## SAOUHSC_00946 (RCK C-terminal domain-containing protein) in Staphylococcus aureus [Q2FZQ4]

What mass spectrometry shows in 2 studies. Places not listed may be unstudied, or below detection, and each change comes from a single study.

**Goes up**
- Staphylococcus aureus NCTC 8325 cells grown in B medium; sorafenib-resistant isolate (2nd) vs wild type: 2.2-fold (n=4)
- Staphylococcus aureus NCTC 8325 cells grown in B medium; sorafenib-resistant isolate (3rd) vs wild type: 2.4-fold (n=4)
- ciprofloxacin-resistant Staphylococcus aureus (strain NCTC 8325 background); A549 cell infection environment vs TSB medium: 1.5-fold (n=3)